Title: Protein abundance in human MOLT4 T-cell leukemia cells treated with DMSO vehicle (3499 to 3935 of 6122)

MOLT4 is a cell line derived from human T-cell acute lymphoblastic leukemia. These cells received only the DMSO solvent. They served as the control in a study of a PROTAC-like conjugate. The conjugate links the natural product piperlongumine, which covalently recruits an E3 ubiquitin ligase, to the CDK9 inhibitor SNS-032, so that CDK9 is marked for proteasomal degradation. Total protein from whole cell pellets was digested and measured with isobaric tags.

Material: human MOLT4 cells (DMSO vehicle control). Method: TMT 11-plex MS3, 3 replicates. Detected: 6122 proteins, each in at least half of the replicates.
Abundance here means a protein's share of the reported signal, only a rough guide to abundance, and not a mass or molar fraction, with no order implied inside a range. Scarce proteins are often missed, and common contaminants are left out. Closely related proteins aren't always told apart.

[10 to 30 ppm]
Alpha-aminoadipic semialdehyde synthase, mitochondrial (AASS) [Q9UDR5]; Alpha/beta hydrolase domain-containing protein 17B (ABHD17B) [Q5VST6]; Malonate--CoA ligase ACSF3, mitochondrial (ACSF3) [Q4G176]; Acireductone dioxygenase (ADI1) [Q9BV57]; 2-aminoethanethiol dioxygenase (ADO) [Q96SZ5]; Arf-GAP with GTPase, ANK repeat and PH domain-containing protein 2 (AGAP2) [Q99490]; Adenylate kinase isoenzyme 6 (AK6) [Q9Y3D8]; Retinal dehydrogenase 2 (ALDH1A2) [O94788]; Alpha-ketoglutarate-dependent dioxygenase alkB homolog 3 (ALKBH3) [Q96Q83]; Anaphase-promoting complex subunit 1 (ANAPC1) [Q9H1A4]; Anaphase-promoting complex subunit 16 (ANAPC16) [Q96DE5]; Anaphase-promoting complex subunit 2 (ANAPC2) [Q9UJX6]; Anaphase-promoting complex subunit 5 (ANAPC5) [Q9UJX4]; Ankyrin repeat and LEM domain-containing protein 2 (ANKLE2) [Q86XL3]; Ankyrin repeat and MYND domain-containing protein 2 (ANKMY2) [Q8IV38]; Anoctamin-6 (ANO6) [Q4KMQ2]; AP-1 complex subunit gamma-like 2 (AP1G2) [O75843]; AP-2 complex subunit sigma (AP2S1) [P53680]; Aprataxin (APTX) [Q7Z2E3]; Rho GTPase-activating protein 27 (ARHGAP27) [E9PNT2]; Rho GTPase-activating protein 5 (ARHGAP5) [Q13017]; E3 ubiquitin-protein ligase ARIH2 (ARIH2) [O95376]; Armadillo-like helical domain-containing protein 3 (ARMH3) [Q5T2E6]; Asparagine synthetase [glutamine-hydrolyzing] (ASNS) [P08243].
Abnormal spindle-like microcephaly-associated protein (ASPM) [Q8IZT6]; ATPase family AAA domain-containing protein 2B (ATAD2B) [Q9ULI0]; Autophagy protein 5 (ATG5) [Q9H1Y0]; Phospholipid-transporting ATPase IF (ATP11B) [Q9Y2G3]; Phospholipid-transporting ATPase IG (ATP11C) [Q8NB49]; Polyamine-transporting ATPase 13A3 (ATP13A3) [Q9H7F0]; V-type proton ATPase subunit S1 (ATP6AP1) [Q15904]; HMG box transcription factor BBX (BBX) [Q8WY36]; 2-oxoisovalerate dehydrogenase subunit alpha, mitochondrial (BCKDHA) [P12694]; B-cell lymphoma/leukemia 10 (BCL10) [O95999]; D-beta-hydroxybutyrate dehydrogenase, mitochondrial (BDH1) [Q02338]; Bisphosphoglycerate mutase (BPGM) [P07738]; Serine/threonine-protein kinase B-raf (BRAF) [P15056]; BRCA1-associated protein (BRAP) [Q7Z569]; BRI3-binding protein (BRI3BP) [Q8WY22]; BUD13 homolog (BUD13) [Q9BRD0]; 18S rRNA (guanine-N(7))-methyltransferase (BUD23) [O43709]; Uncharacterized protein C19orf47 (C19orf47) [Q8N9M1]; Calcium voltage-gated channel auxiliary subunit beta 2 (CACNB2) [A0A2R8YFX9]; Calpain-7 (CAPN7) [Q9Y6W3]; Protein CASC3 (CASC3) [O15234]; Caskin-2 (CASKIN2) [Q8WXE0]; Caspase-1 (CASP1) [P29466]; Mitochondrial potassium channel (CCDC51) [Q96ER9].
G2/mitotic-specific cyclin-B2 (CCNB2) [O95067]; Vacuolar fusion protein CCZ1 homolog (CCZ1/CCZ1B) [P86791]; T-cell surface glycoprotein CD1e, membrane-associated (CD1E) [P15812]; T-cell surface antigen CD2 (CD2) [P06729]; CDK5 regulatory subunit-associated protein 2 (CDK5RAP2) [Q96SN8]; Cyclin-dependent kinase 8 (CDK8) [P49336]; Phosphatidate cytidylyltransferase 2 (CDS2) [O95674]; Centromere-associated protein E (CENPE) [Q02224]; Centromere protein Q (CENPQ) [Q7L2Z9]; Centromere protein X (CENPX) [A8MT69]; Centrosome-associated protein CEP250 (CEP250) [Q9BV73]; Centrosomal protein of 41 kDa (CEP41) [Q9BYV8]; Centrin-3 (CETN3) [O15182]; Rab proteins geranylgeranyltransferase component A 2 (CHML) [P26374]; N-chimaerin (CHN1) [P15882]; Chromosome transmission fidelity protein 8 homolog (CHTF8) [P0CG13]; Cytoskeleton-associated protein 2-like (CKAP2L) [Q8IYA6]; H(+)/Cl(-) exchange transporter 7 (CLCN7) [P51798]; Methylosome subunit pICln (CLNS1A) [P54105]; Mitochondrial disaggregase (CLPB) [Q9H078]; Putative lipid scramblase CLPTM1 (CLPTM1) [O96005]; Conserved oligomeric Golgi complex subunit 1 (COG1) [Q8WTW3]; Conserved oligomeric Golgi complex subunit 3 (COG3) [Q96JB2]; COMM domain-containing protein 9 (COMMD9) [Q9P000].
Ubiquinone biosynthesis O-methyltransferase, mitochondrial (COQ3) [Q9NZJ6]; Ubiquinone biosynthesis protein COQ9, mitochondrial (COQ9) [O75208]; Cytochrome c oxidase assembly protein COX20, mitochondrial (COX20) [Q5RI15]; Quinone oxidoreductase-like protein 1 (CRYZL1) [O95825]; Casein kinase I isoform epsilon (CSNK1E) [P49674]; Cytoplasmic tRNA 2-thiolation protein 2 (CTU2) [Q2VPK5]; Protein CUSTOS (CUSTOS) [Q96C57]; Cytochrome b-245 chaperone 1 (CYBC1) [Q9BQA9]; Death domain-associated protein 6 (DAXX) [Q9UER7]; DDB1- and CUL4-associated factor 8 (DCAF8) [Q5TAQ9]; Dynactin subunit 6 (DCTN6) [O00399]; Probable ATP-dependent RNA helicase DDX49 (DDX49) [Q9Y6V7]; Decreased expression in renal and prostate cancer protein (DERPC) [P0CG12]; Microprocessor complex subunit DGCR8 (DGCR8) [Q8WYQ5]; D-glutamate cyclase, mitochondrial (DGLUCY) [Q7Z3D6]; Dehydrogenase/reductase SDR family member 4 (DHRS4) [Q9BTZ2]; ATP-dependent RNA helicase DHX33 (DHX33) [Q9H6R0]; Probable ATP-dependent RNA helicase DHX35 (DHX35) [Q9H5Z1]; Protein diaphanous homolog 3 (DIAPH3) [Q9NSV4]; Endoribonuclease Dicer (DICER1) [Q9UPY3]; Disks large homolog 3 (DLG3) [Q92796]; DmX-like protein 2 (DMXL2) [Q8TDJ6]; DnaJ homolog subfamily A member 3, mitochondrial (DNAJA3) [Q96EY1]; 5-hydroxymethyl-dUMP N-hydrolase (DNPH1) [O43598].
Dedicator of cytokinesis protein 7 (DOCK7) [Q96N67]; Docking protein 1 (DOK1) [Q99704]; Dipeptidyl peptidase 2 (DPP7) [Q9UHL4]; Denticleless protein homolog (DTL) [Q9NZJ0]; Dual specificity protein phosphatase 12 (DUSP12) [Q9UNI6]; Cytoplasmic dynein 1 light intermediate chain 2 (DYNC1LI2) [O43237]; Evolutionarily conserved signaling intermediate in Toll pathway, mitochondrial (ECSIT) [Q9BQ95]; Protein ECT2 (ECT2) [Q9H8V3]; Protein EFR3 homolog A (EFR3A) [Q14156]; Eukaryotic translation initiation factor 4E transporter (EIF4ENIF1) [Q9NRA8]; ER membrane protein complex subunit 10 (EMC10) [Q5UCC4]; Echinoderm microtubule-associated protein-like 2 (EML2) [O95834]; Transcriptional regulator ERG (ERG) [P11308]; Ethanolamine kinase 1 (ETNK1) [Q9HBU6]; Protein C-ets-1 (ETS1) [P14921]; Exosome complex component RRP46 (EXOSC5) [Q9NQT4]; Protein FAM107B (FAM107B) [Q9H098]; Serine protease FAM111A (FAM111A) [Q96PZ2]; Serine protease FAM111B (FAM111B) [Q6SJ93]; Protein FAM118B (FAM118B) [Q9BPY3]; Protein FAM32A (FAM32A) [Q9Y421]; Protein FAM76A (FAM76A) [Q8TAV0]; Protein FAM98A (FAM98A) [Q8NCA5]; F-box/WD repeat-containing protein 11 (FBXW11) [Q9UKB1].
F-BAR domain only protein 1 (FCHO1) [O14526]; Adrenodoxin, mitochondrial (FDX1) [P10109]; FGFR1 oncogene partner 2 (FGFR1OP2) [Q9NVK5]; Peptidyl-prolyl cis-trans isomerase FKBP2 (FKBP2) [P26885]; Formin-binding protein 4 (FNBP4) [Q8N3X1]; 40S small subunit processome assembly factor 1 (FSAF1) [Q8NDD1]; Fascin (FSCN1) [Q16658]; Sodium/potassium-transporting ATPase subunit gamma (FXYD2) [P54710]; Tyrosine-protein kinase Fyn (FYN) [P06241]; Lysosomal acid glucosylceramidase (GBA1) [P04062]; GRIP and coiled-coil domain-containing protein 1 (GCC1) [Q96CN9]; Ganglioside-induced differentiation-associated protein 1 (GDAP1) [Q8TB36]; Ganglioside-induced differentiation-associated protein 2 (GDAP2) [Q9NXN4]; Gem-associated protein 8 (GEMIN8) [Q9NWZ8]; ADP-ribosylation factor-binding protein GGA2 (GGA2) [Q9UJY4]; GTPase IMAP family member 1 (GIMAP1) [Q8WWP7]; GTPase IMAP family member 6 (GIMAP6) [Q6P9H5]; Glycerol kinase (GK/GK3) [P32189]; Mannose-1-phosphate guanylyltransferase catalytic subunit beta (GMPPB) [Q9Y5P6]; Golgin subfamily A member 4 (GOLGA4) [Q13439]; Vesicle transport protein GOT1B (GOLT1B) [Q9Y3E0]; Golgi SNAP receptor complex member 2 (GOSR2) [O14653]; GPN-loop GTPase 1 (GPN1) [Q9HCN4]; G protein pathway suppressor 2 (GPS2) [Q13227].
Glutathione peroxidase 1 (GPX1) [P07203]; General transcription factor 3C polypeptide 2 (GTF3C2) [Q8WUA4]; Beta-glucuronidase (GUSB) [P08236]; Hyaluronan mediated motility receptor (HMMR) [O75330]; Heparan sulfate 2-O-sulfotransferase 1 (HS2ST1) [Q7LGA3]; Heat shock factor protein 1 (HSF1) [Q00613]; Heat shock 70 kDa protein 13 (HSPA13) [P48723]; Iron-sulfur cluster assembly factor IBA57, mitochondrial (IBA57) [Q5T440]; Intraflagellar transport protein 81 homolog (IFT81) [Q8WYA0]; U3 small nucleolar ribonucleoprotein protein IMP4 (IMP4) [Q96G21]; Inosine-5'-monophosphate dehydrogenase 1 (IMPDH1) [P20839]; Inositol polyphosphate-4-phosphatase type I A (INPP4A) [Q96PE3]; Integrator complex subunit 2 (INTS2) [Q9H0H0]; Integrator complex subunit 8 (INTS8) [Q75QN2]; Inositol 1,4,5-triphosphate receptor associated 2 (IRAG2) [Q12912]; Interleukin-1 receptor-associated kinase 4 (IRAK4) [Q9NWZ3]; Iron-sulfur cluster assembly enzyme ISCU (ISCU) [Q9H1K1]; Centromere protein R (ITGB3BP) [Q13352]; Inositol 1,4,5-trisphosphate-gated calcium channel ITPR2 (ITPR2) [Q14571]; Protein jagunal homolog 1 (JAGN1) [Q8N5M9]; Janus kinase and microtubule-interacting protein 1 (JAKMIP1) [Q96N16]; KAT8 regulatory NSL complex subunit 1 (KANSL1) [Q7Z3B3]; KAT8 regulatory NSL complex subunit 3 (KANSL3) [Q9P2N6]; Katanin p80 WD40 repeat-containing subunit B1 (KATNB1) [Q9BVA0].
Kelch repeat and BTB domain-containing protein 11 (KBTBD11) [O94819]; ER lumen protein-retaining receptor 1 (KDELR1/KDELR2) [P24390]; Alpha-ketoglutarate dehydrogenase component 4 (KGD4) [P82909]; Kinesin-like protein KIF13B (KIF13B) [Q9NQT8]; Lysine-rich nucleolar protein 1 (KNOP1) [Q1ED39]; Ragulator complex protein LAMTOR5 (LAMTOR5) [O43504]; Lymphocyte cytosolic protein 2 (LCP2) [Q13094]; Lipid droplet-associated hydrolase (LDAH) [Q9H6V9]; Leukocyte receptor cluster member 8 (LENG8) [Q96PV6]; Galectin-8 (LGALS8) [O00214]; LIM domain-containing protein 1 (LIMD1) [Q9UGP4]; Lethal(2) giant larvae protein homolog 1 (LLGL1) [Q15334]; Lipoma-preferred partner (LPP) [Q93052]; Leucine-rich repeat-containing protein 58 (LRRC58) [Q96CX6]; U6 snRNA-associated Sm-like protein LSm7 (LSM7) [Q9UK45]; E3 ubiquitin-protein ligase listerin (LTN1) [O94822]; Protein LTV1 homolog (LTV1) [Q96GA3]; Microtubule-actin cross-linking factor 1, isoforms 1/2/3/4/5 (MACF1) [Q9UPN3]; Mitotic spindle assembly checkpoint protein MAD2B (MAD2L2) [Q9UI95]; E3 ubiquitin-protein transferase MAEA (MAEA) [Q7L5Y9]; m-AAA protease-interacting protein 1, mitochondrial (MAIP1) [Q8WWC4]; Dual specificity mitogen-activated protein kinase kinase 4 (MAP2K4) [P45985]; MAP/microtubule affinity-regulating kinase 3 (MARK3) [P27448]; Acyl-coenzyme A thioesterase MBLAC2 (MBLAC2) [Q68D91].
Mitochondrial calcium uniporter regulator 1 (MCUR1) [Q96AQ8]; Mediator of RNA polymerase II transcription subunit 6 (MED6) [O75586]; eEF1A lysine and N-terminal methyltransferase (METTL13) [Q8N6R0]; Methyltransferase-like 26 (METTL26) [Q96S19]; Lactadherin (MFGE8) [Q08431]; Malignant fibrous histiocytoma-amplified sequence 1 (MFHAS1) [Q9Y4C4]; Melanoma inhibitory activity protein 2 (MIA2/CTAGE1) [Q96PC5]; [F-actin]-monooxygenase MICAL1 (MICAL1) [Q8TDZ2]; Calcium uptake protein 2, mitochondrial (MICU2) [Q8IYU8]; Mitotic deacetylase-associated SANT domain protein (MIDEAS) [Q6PJG2]; Migration and invasion enhancer 1 (MIEN1) [Q9BRT3]; Myeloid leukemia factor 2 (MLF2) [Q15773]; Protein ENL (MLLT1) [Q03111]; Methylmalonic aciduria type A protein, mitochondrial (MMAA) [Q8IVH4]; CDK-activating kinase assembly factor MAT1 (MNAT1) [P51948]; Molybdopterin synthase catalytic subunit (MOCS2) [O96007]; MORC family CW-type zinc finger protein 3 (MORC3) [Q14149]; DNA-3-methyladenine glycosylase (MPG) [P29372]; M-phase phosphoprotein 8 (MPHOSPH8) [Q99549]; Large ribosomal subunit protein uL15m (MRPL15) [Q9P015]; Large ribosomal subunit protein uL16m (MRPL16) [Q9NX20]; Large ribosomal subunit protein bL17m (MRPL17) [Q9NRX2]; Large ribosomal subunit protein uL2m (MRPL2) [Q5T653]; Large ribosomal subunit protein uL22m (MRPL22) [Q9NWU5].
Large ribosomal subunit protein bL27m (MRPL27) [Q9P0M9]; Large ribosomal subunit protein mL54 (MRPL54) [Q6P161]; Small ribosomal subunit protein uS10m (MRPS10) [P82664]; Small ribosomal subunit protein mS40 (MRPS18B) [Q9Y676]; Large ribosomal subunit protein mL65 (MRPS30) [Q9NP92]; Small ribosomal subunit protein mS34 (MRPS34) [P82930]; Metallothionein-2 (MT2A/MT1X/MT1G) [P02795]; Metastasis-associated protein MTA3 (MTA3) [Q9BTC8]; Mitochondrial carrier homolog 1 (MTCH1) [Q9NZJ7]; Translation initiation factor IF-2, mitochondrial (MTIF2) [P46199]; Myotubularin-related protein 12 (MTMR12) [Q9C0I1]; NEDD4-binding protein 1 (N4BP1) [O75113]; Asparaginyl-tRNA synthetase (NARS2) [Q96I59]; Neurochondrin (NCDN) [Q9UBB6]; NADH dehydrogenase [ubiquinone] 1 beta subcomplex subunit 4 (NDUFB4) [O95168]; Nuclear envelope integral membrane protein 1 (NEMP1) [O14524]; Neurofibromin (NF1) [P21359]; Cysteine desulfurase (NFS1) [Q9Y697]; Neuroguidin (NGDN) [Q8NEJ9]; Nischarin (NISCH) [Q9Y2I1]; Nucleolar protein 10 (NOL10) [Q9BSC4]; Ribosome biogenesis protein NOP53 (NOP53) [Q9NZM5]; Neuroplastin (NPTN) [Q9Y639]; Nuclear respiratory factor 1 (NRF1) [Q16656].
Nuclear speckle splicing regulatory protein 1 (NSRP1) [Q9H0G5]; tRNA (cytosine(72)-C(5))-methyltransferase NSUN6 (NSUN6) [Q8TEA1]; Diphosphoinositol polyphosphate phosphohydrolase 3-beta (NUDT11/NUDT10) [Q96G61]; NTF2-related export protein 1 (NXT1/NXT2) [Q9UKK6]; ORC ubiquitin ligase 1 (OBI1) [Q5W0B1]; Origin recognition complex subunit 2 (ORC2) [Q13416]; Origin recognition complex subunit 6 (ORC6) [Q9Y5N6]; 3-oxoacyl-[acyl-carrier-protein] synthase, mitochondrial (OXSM) [Q9NWU1]; Pantothenate kinase 2, mitochondrial (PANK2) [Q9BZ23]; Partitioning defective 3 homolog (PARD3) [Q8TEW0]; Presenilin-associated rhomboid-like protein, mitochondrial (PARL) [Q9H300]; Protein mono-ADP-ribosyltransferase PARP9 (PARP9) [Q8IXQ6]; Pterin-4-alpha-carbinolamine dehydratase 2 (PCBD2) [Q9H0N5]; Pyruvate dehydrogenase protein X component, mitochondrial (PDHX) [O00330]; [Pyruvate dehydrogenase [acetyl-transferring]]-phosphatase 1, mitochondrial (PDP1) [Q9P0J1]; p53 and DNA damage-regulated protein 1 (PDRG1) [Q9NUG6]; Pyridoxal kinase (PDXK) [O00764]; 6-phosphofructo-2-kinase/fructose-2,6-bisphosphatase 2 (PFKFB2) [O60825]; Profilin (PFN2) [C9J0J7]; Geranylgeranyl transferase type-1 subunit beta (PGGT1B) [P53609]; Phosphorylase b kinase regulatory subunit beta (PHKB) [Q93100]; GPI-anchor transamidase (PIGK) [Q92643]; GPI-anchor transamidase component PIGT (PIGT) [Q969N2]; Phosphatidylinositol 3-kinase catalytic subunit type 3 (PIK3C3) [Q8NEB9].
Plexin-A1 (PLXNA1) [Q9UIW2]; Arginine/serine-rich protein PNISR (PNISR) [Q8TF01]; Pyridoxine-5'-phosphate oxidase (PNPO) [Q9NVS9]; DNA-directed RNA polymerase I subunit RPA43 (POLR1F) [Q3B726]; DNA-directed RNA polymerase III subunit RPC4 (POLR3D) [P05423]; Nuclear envelope pore membrane protein POM 121C (POM121C/POM121) [A8CG34]; POU domain, class 2, transcription factor 1 (POU2F1) [P14859]; Protoporphyrinogen oxidase (PPOX) [P50336]; Serine/threonine-protein phosphatase PP1-gamma catalytic subunit (PPP1CC) [P36873]; Protein phosphatase 1 regulatory subunit 14B (PPP1R14B) [Q96C90]; Protein phosphatase 1 regulatory subunit 21 (PPP1R21) [Q6ZMI0]; Calcineurin subunit B type 1 (PPP3R1) [P63098]; Serine/threonine-protein phosphatase 6 regulatory subunit 2 (PPP6R2) [O75170]; Prolyl endopeptidase-like (PREPL) [Q4J6C6]; 5'-AMP-activated protein kinase subunit beta-1 (PRKAB1) [Q9Y478]; cAMP-dependent protein kinase catalytic subunit alpha (PRKACA) [P17612]; PRKR-interacting protein 1 (PRKRIP1) [Q9H875]; Proline-rich protein 12 (PRR12) [Q9ULL5]; Exopolyphosphatase PRUNE1 (PRUNE1) [Q86TP1]; Phosphatidylserine synthase 1 (PTDSS1) [P48651]; Pseudouridylate synthase PUS7L (PUS7L) [Q9H0K6]; Rab11 family-interacting protein 1 (RAB11FIP1) [Q6WKZ4]; Ras-related protein Rab-27A (RAB27A) [P51159]; Ras-related protein Rab-33A (RAB33A) [Q14088].
Ras-related protein Rab-4B (RAB4B) [P61018]; Rab GTPase-binding effector protein 2 (RABEP2) [Q9H5N1]; Helicase ARIP4 (RAD54L2) [Q9Y4B4]; Ras-related protein Ral-A (RALA) [P11233]; Ras-related protein Rap-1A (RAP1A) [P62834]; Rap guanine nucleotide exchange factor 6 (RAPGEF6) [Q8TEU7]; RNA-binding protein 45 (RBM45) [Q8IUH3]; RNA-binding protein 5 (RBM5) [P52756]; RNA-binding motif, single-stranded-interacting protein 1 (RBMS1) [P29558]; DNA-binding protein REPIN1 (REPIN1) [Q9BWE0]; RNA exonuclease 4 (REXO4) [Q9GZR2]; Riboflavin kinase (RFK) [Q969G6]; MHC class II regulatory factor RFX1 (RFX1) [P22670]; Regulatory factor X-associated protein (RFXAP) [O00287]; RANBP2-like and GRIP domain-containing protein 1 (RGPD1/RGPD2) [P0DJD0]; Mitochondrial Rho GTPase 2 (RHOT2) [Q8IXI1]; RecQ-mediated genome instability protein 1 (RMI1) [Q9H9A7]; Ribonuclease T2 (RNASET2) [O00584]; E3 ubiquitin-protein ligase RNF169 (RNF169) [Q8NCN4]; E3 ubiquitin-protein ligase RING2 (RNF2) [Q99496]; RNA polymerase II-associated protein 1 (RPAP1) [Q9BWH6]; Ribosomal protein S6 kinase alpha-1 (RPS6KA1) [Q15418]; Ras-responsive element-binding protein 1 (RREB1) [Q92766]; Arginine/serine-rich coiled-coil protein 2 (RSRC2) [Q7L4I2].
RWD domain-containing protein 4 (RWDD4) [Q6NW29]; Retinoic acid receptor RXR-beta (RXRB) [P28702]; Sacsin (SACS) [Q9NZJ4]; Small COPII coat GTPase SAR1B (SAR1B) [Q9Y6B6]; Spindle assembly abnormal protein 6 homolog (SASS6) [Q6UVJ0]; Protein SCAI (SCAI) [Q8N9R8]; Sec1 family domain-containing protein 2 (SCFD2) [Q8WU76]; Short coiled-coil protein (SCOC) [Q9UIL1]; N-terminal kinase-like protein (SCYL1) [Q96KG9]; Signal peptidase complex catalytic subunit SEC11C (SEC11C) [Q9BY50]; Protein sel-1 homolog 1 (SEL1L) [Q9UBV2]; O-phosphoseryl-tRNA(Sec) selenium transferase (SEPSECS) [Q9HD40]; Histone-lysine N-methyltransferase SETD1A (SETD1A) [O15047]; Histone-lysine N-methyltransferase SETMAR (SETMAR) [Q53H47]; Probable helicase senataxin (SETX) [Q7Z333]; Splicing factor, suppressor of white-apricot homolog (SFSWAP) [Q12872]; SLAIN motif-containing protein 2 (SLAIN2) [Q9P270]; Monocarboxylate transporter 4 (SLC16A3) [O15427]; Long-chain fatty acid transport protein 4 (SLC27A4) [Q6P1M0]; Equilibrative nucleoside transporter 1 (SLC29A1) [Q99808]; Solute carrier family 2, facilitated glucose transporter member 1 (SLC2A1) [P11166]; Zinc transporter ZIP11 (SLC39A11) [Q8N1S5]; Schlafen family member 11 (SLFN11) [Q7Z7L1]; Sarcolemmal membrane-associated protein (SLMAP) [Q14BN4].
Mothers against decapentaplegic homolog 4 (SMAD4) [Q13485]; SWI/SNF-related matrix-associated actin-dependent regulator of chromatin subfamily A-like protein 1 (SMARCAL1) [Q9NZC9]; Nonsense-mediated mRNA decay factor SMG9 (SMG9) [Q9H0W8]; Smad nuclear-interacting protein 1 (SNIP1) [Q8TAD8]; U4/U6.U5 small nuclear ribonucleoprotein 27 kDa protein (SNRNP27) [Q8WVK2]; Sorting nexin-27 (SNX27) [Q96L92]; Sterol O-acyltransferase 1 (SOAT1) [P35610]; Sortilin (SORT1) [Q99523]; Sperm-associated antigen 7 (SPAG7) [O75391]; Cytospin-B (SPECC1) [Q5M775]; Protein SPT2 homolog (SPTY2D1) [Q68D10]; Helicase SRCAP (SRCAP) [Q6ZRS2]; Protein SSXT (SS18) [Q15532]; Microtubule nucleation factor SSNA1 (SSNA1) [O43805]; Signal transducing adapter molecule 2 (STAM2) [O75886]; Signal transducer and activator of transcription 6 (STAT6) [P42226]; Serine/threonine-protein kinase 24 (STK24) [Q9Y6E0]; Serine/threonine-protein kinase 3 (STK3) [Q13188]; Syntaxin-17 (STX17) [P56962]; Syntaxin-5 (STX5) [Q13190]; Syntaxin-8 (STX8) [Q9UNK0]; Surfeit locus protein 1 (SURF1) [Q15526]; Surfeit locus protein 4 (SURF4) [O15260]; Switch-associated protein 70 (SWAP70) [Q9UH65].
Synaptojanin-2-binding protein (SYNJ2BP) [P57105]; Transcription initiation factor TFIID subunit 12 (TAF12) [Q16514]; Transcription initiation factor TFIID subunit 2 (TAF2) [Q6P1X5]; Transcription initiation factor TFIID subunit 7 (TAF7) [Q15545]; Tax1-binding protein 1 (TAX1BP1) [Q86VP1]; TATA-box-binding protein (TBP/TBPL2) [P20226]; Transcription factor 7 (TCF7) [P36402]; Tudor domain-containing protein 3 (TDRD3) [Q9H7E2]; Calcineurin B homologous protein 3 (TESC) [Q96BS2]; Transcription factor AP-4 (TFAP4) [Q01664]; Trimethylguanosine synthase (TGS1) [Q96RS0]; THAP domain-containing protein 11 (THAP11) [Q96EK4]; Mitochondrial import inner membrane translocase subunit Tim8 B (TIMM8B) [Q9Y5J9]; Tight junction-associated protein 1 (TJAP1) [Q5JTD0]; Translation machinery-associated protein 7 (TMA7/TMA7B) [Q9Y2S6]; Transmembrane emp24 domain-containing protein 5 (TMED5) [Q9Y3A6]; Transmembrane protein 126A (TMEM126A) [Q9H061]; Putative divalent cation/proton antiporter TMEM165 (TMEM165) [Q9HC07]; Transmembrane protein 192 (TMEM192) [Q8IY95]; Transmembrane protein 205 (TMEM205) [Q6UW68]; Transmembrane protein 209 (TMEM209) [Q96SK2]; Transmembrane protein 245 (TMEM245) [Q9H330]; Transmembrane protein 263 (TMEM263) [Q8WUH6]; Transmembrane protein 70, mitochondrial (TMEM70) [Q9BUB7].
Transmembrane protein 87A (TMEM87A) [Q8NBN3]; Thioredoxin-related transmembrane protein 2 (TMX2) [Q9Y320]; Trinucleotide repeat-containing gene 6B protein (TNRC6B) [Q9UPQ9]; Toll-interacting protein (TOLLIP) [Q9H0E2]; Target of Myb1 membrane trafficking protein (TOM1) [O60784]; DNA topoisomerase 3-beta-1 (TOP3B) [O95985]; Tropomyosin 1 (TPM1) [H7BYY1]; Tripeptidyl-peptidase 1 (TPP1) [O14773]; Translocating chain-associated membrane protein 1 (TRAM1) [Q15629]; Trafficking protein particle complex subunit 4 (TRAPPC4) [Q9Y296]; Trafficking protein particle complex subunit 8 (TRAPPC8) [Q9Y2L5]; E3 ubiquitin-protein ligase TRIM32 (TRIM32) [Q13049]; E3 ubiquitin-protein ligase TRIM56 (TRIM56) [Q9BRZ2]; Activating signal cointegrator 1 (TRIP4) [Q15650]; tRNA (guanine(26)-N(2))-dimethyltransferase (TRMT1) [Q9NXH9]; tRNA (guanine(37)-N(1))-methyltransferase (TRMT5) [Q32P41]; tRNA (adenine(58)-N(1))-methyltransferase catalytic subunit TRMT61A (TRMT61A) [Q96FX7]; tRNA-splicing endonuclease subunit Sen54 (TSEN54) [Q7Z6J9]; Tubulin beta-2A chain (TUBB2A/TUBB2B) [Q13885]; Terminal uridylyltransferase 4 (TUT4) [Q5TAX3]; tRNA wybutosine-synthesizing protein 3 homolog (TYW3) [Q6IPR3]; Ubiquitin-conjugating enzyme E2 Z (UBE2Z) [Q9H832]; Ubiquitin conjugation factor E4 B (UBE4B) [O95155]; Vesicle transport protein USE1 (USE1) [Q9NZ43].
Ubiquitin carboxyl-terminal hydrolase 13 (USP13) [Q92995]; Ubiquitin carboxyl-terminal hydrolase 34 (USP34) [Q70CQ2]; Ubiquitin carboxyl-terminal hydrolase 36 (USP36) [Q9P275]; Ubiquitin carboxyl-terminal hydrolase 38 (USP38) [Q8NB14]; rRNA-processing protein UTP23 homolog (UTP23) [Q9BRU9]; U3 small nucleolar RNA-associated protein 25 homolog (UTP25) [Q68CQ4]; UV radiation resistance-associated gene protein (UVRAG) [Q9P2Y5]; Vesicle-associated membrane protein 5 (VAMP5) [O95183]; Vacuolar ATPase assembly protein VMA22 (VMA22) [Q96NT0]; Vacuolar protein sorting-associated protein 26C (VPS26C) [O14972]; Vacuolar protein sorting-associated protein 33A (VPS33A) [Q96AX1]; Vacuolar protein sorting-associated protein 45 (VPS45) [Q9NRW7]; von Willebrand factor A domain-containing protein 8 (VWA8) [A3KMH1]; WW domain-binding protein 2 (WBP2) [Q969T9]; WD repeat-containing protein 46 (WDR46) [O15213]; WD repeat-containing protein 55 (WDR55) [Q9H6Y2]; Wee1-like protein kinase (WEE1) [P30291]; ATPase WRNIP1 (WRNIP1) [Q96S55]; Zinc finger CCCH domain-containing protein 7A (ZC3H7A) [Q8IWR0]; Zinc finger CCCH-type antiviral protein 1-like (ZC3HAV1L) [Q96H79]; Palmitoyltransferase ZDHHC13 (ZDHHC13) [Q8IUH4]; Zinc finger protein 148 (ZNF148) [Q9UQR1]; Zinc finger protein 281 (ZNF281) [Q9Y2X9]; Zinc finger protein 740 (ZNF740) [Q8NDX6].
Zinc finger protein 800 (ZNF800) [Q2TB10]; Zinc finger protein 830 (ZNF830) [Q96NB3]; Zinc-regulated GTPase metalloprotein activator 1B (ZNG1B/ZNG1A/ZNG1C/…) [Q8IUF1]; Protein zwilch homolog (ZWILCH) [Q9H900]; Zinc finger ZZ-type and EF-hand domain-containing protein 1 (ZZEF1) [O43149].